== Chlorocebus sabaeus DLST, Dihydrolipoamide S-succinyltransferase [A0A0D9RIN0] ==

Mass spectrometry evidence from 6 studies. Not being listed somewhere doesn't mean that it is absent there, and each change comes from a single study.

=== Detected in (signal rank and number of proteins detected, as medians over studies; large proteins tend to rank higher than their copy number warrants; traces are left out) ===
• Vero E6 cells (Chlorocebus sabaeus with Severe acute respiratory syndrome coronavirus 2) — rank 400 of 4300 (5 studies, 320 to 2500)
• COS-7 cells — rank 660 of 7900 (1 study)
• Vero E6 cells — rank 1500 of 5100 (2 studies, 400 to 2700)